## RTRAF RNA transcription, translation and transport factor protein, Canis lupus

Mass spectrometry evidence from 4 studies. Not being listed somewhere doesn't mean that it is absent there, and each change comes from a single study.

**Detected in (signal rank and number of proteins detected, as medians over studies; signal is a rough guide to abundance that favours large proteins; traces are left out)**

- SI-6 cells (Canis lupus familiaris with Influenza A virus) — rank 310 of 1300 (1 study)
- MDCK cells (Canis lupus familiaris with Influenza A virus) — rank 330 of 1300 (1 study)
- endothelial colony-forming cells — rank 1200 of 7200 (1 study)
- mammary tumor — rank 800 of 2000 (1 study)

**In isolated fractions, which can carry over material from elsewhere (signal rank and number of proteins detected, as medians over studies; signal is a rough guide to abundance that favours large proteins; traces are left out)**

- jejunum, mucus — rank 840 of 3500 (1 study)